gcvT (Aminomethyltransferase) in Bacteroides thetaiotaomicron [Q89YZ6]

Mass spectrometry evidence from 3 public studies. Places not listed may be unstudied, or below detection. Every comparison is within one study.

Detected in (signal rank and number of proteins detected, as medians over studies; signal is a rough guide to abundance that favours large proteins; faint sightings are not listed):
* cultured cells [rank 450 of 2000 (3 studies, 310 to 820)]
* cultured cells (Bacteroides thetaiotaomicron with Agathobacter rectalis) [rank 720 of 2000 (1 study)]

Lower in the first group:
* whole cells of Bacteroides thetaiotaomicron VPI-5482; BT1221 (G6PDH) deletion vs wild type: 1.9x (n=6)